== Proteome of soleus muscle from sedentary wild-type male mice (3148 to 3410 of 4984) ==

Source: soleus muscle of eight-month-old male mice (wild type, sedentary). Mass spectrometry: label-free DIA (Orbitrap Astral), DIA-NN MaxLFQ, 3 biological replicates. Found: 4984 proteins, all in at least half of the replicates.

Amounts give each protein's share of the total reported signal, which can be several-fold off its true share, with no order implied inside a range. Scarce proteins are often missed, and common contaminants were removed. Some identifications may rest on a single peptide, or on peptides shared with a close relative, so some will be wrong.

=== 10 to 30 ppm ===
- Abcg2
- Acsl3
- Adck5
- Aldh1a2
- Aldh1l1
- Amdhd2
- Ankrd28
- Bltp2
- C4b
- Cab39l
- Cbx1
- Ccz1
- Cd34
- Cers2
- Col6a5/Col6a6
- Copg2/Copg1
- Cpxm2
- Cryl1
- Dennd4c
- Fam234a
- Fdps
- Fubp3
- Gba1
- Gfpt1/Gfpt2
- Gnao1
- Gsdmd
- Gtf2i
- Hexb
- Hnrnpll
- Hnrnpul1
- Hypk
- Igkv6-32
- Iigp1
- Itih5
- Lsm2
- Macf1
- Map4k5
- Mia2
- Mob1b/Mob1a
- Mtg1
- Myorg
- Nbas
- Nfix
- Nos1
- Nudt19
- Nudt21
- Osgepl1
- Pafah1b2
- Pcbd2
- Pde12
- Pde2a
- Phf5a
- Pnpo
- Ppie
- Psat1
- Psmg2
- Rae1
- Rbp1
- Reep1
- Scn1b
- Shmt1
- Slc25a1
- Ssr4
- Tcerg1
- Them4
- Thtpa
- Tial1
- Tkfc
- Tnik/Mink1
- Wdr12
- Wwp1
- Xpnpep3
- Znf207

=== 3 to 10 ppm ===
- Abat
- Abcb1a
- Abi1
- Ablim3
- Adcy9
- Aip
- Akt1s1
- Aldh16a1
- Alg5
- Alg9
- Ankfy1
- Ankh
- Ap3d1
- Arhgap17
- Asb15
- Asb16
- Ate1
- Atg9a
- Atp6ap1
- Bicd2
- Bloc1s2
- Bst2
- Cad
- Capn7
- Carm1
- Cnbp
- Cnn2
- Cobll1
- Coro2b
- Cpsf7
- Crbn
- Cth
- Cyth2/Cyth1
- Derl1
- Eepd1
- Eif4g3
- Eipr1
- Epb42
- Eps15
- Ergic3
- F11r
- F12
- Fah
- Fndc1
- Fry
- Fxyd6
- Galnt2
- Gbf1
- Gck
- Ggt5
- Gk
- Gmppa
- Gng11
- Gns
- Golga2
- Gorasp2
- Gpcpd1
- Gpt2
- Gsta3
- Herc1
- Hsd11b1
- Htatsf1
- Igkv1-135
- Inpp4a
- Iqgap2/Iqgap1
- Jam3
- Kcmf1
- Khdrbs3
- Klhl34
- Larp4
- Larp4b
- Lig3
- Map6
- Mapda
- Matn2
- Med1
- Metap1d
- Mettl21c
- Mindy1
- Mkrn2
- Mogs
- Mpp1
- Mrm3
- Mrpl27
- Mrpl40
- Mrpl50
- Mul1
- Mup14
- Mvb12b
- Naa35
- Nars2
- Neurl1
- Nmd3
- Ntan1
- Nup133
- Nup54
- Obp1a
- Obsl1
- Pdcl
- Pfkp
- Pip4k2a/Pip4k2b
- Pip5k1c/Pip5k1a
- Pisd
- Pklr
- Plbd2
- Plgrkt
- Pon1
- Ppp3r1
- Prnp
- Prodh
- Prorsd1
- Prpf31
- Prpf38b
- Prpsap1
- Prrc2a
- Psmg3
- Psph
- Ptbp3
- Ptgfrn
- Ptp4a2/Ptp4a1
- Rab22a
- Rabac1
- Rabl6
- Rad21
- Rars2
- Rbbp7
- Rgl2
- Ric8a
- Riox2
- Ripor1
- Rnf14
- Rpia
- Rrm1
- Ryr2
- Scrib
- Scyl2
- Sdf2
- Sdf4
- Sec13
- Sec24a
- Septin4
- Serinc1
- Serpina3m
- Sf3a2
- Sgta
- Sh3bgrl
- Shank3
- Shoc2
- Slc12a4
- Slc20a2
- Slc25a25
- Slc38a3
- Slc3a2
- Smim12
- Smim8
- Smpdl3a
- Snw1
- Srpx2
- Srsf10
- Srsf5
- Srsf6
- Stab1
- Stard10
- Stat1
- Stau2
- Sts
- Susd2
- Tars2
- Tbcc
- TCAIM
- Thnsl2
- Thumpd1
- Tmem106b
- Tnpo2
- Tppp
- Trim25
- Trip11
- Tsc2
- Ttbk1
- Ube2g1
- Ubr1
- Ubtf
- Ubxn4
- Ugdh
- Vars2
- Wdr77
- Wnk2
- Xpo4
- Xrcc4
- Xrcc5